## LOC100804924 (Protein disulfide-isomerase) in Glycine max [I1M4K9]

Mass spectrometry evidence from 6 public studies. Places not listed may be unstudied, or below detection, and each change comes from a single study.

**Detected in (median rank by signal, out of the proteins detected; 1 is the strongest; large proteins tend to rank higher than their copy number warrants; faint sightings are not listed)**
* root	#220 of 5500 (1 study)
* leaf	#680 of 4500 (2 studies, 380 to 990)
* alternative protein food	#1700 of 4300 (1 study)
* radicle	#1600 of 3100 (1 study)
* seed	#2000 of 3500 (1 study)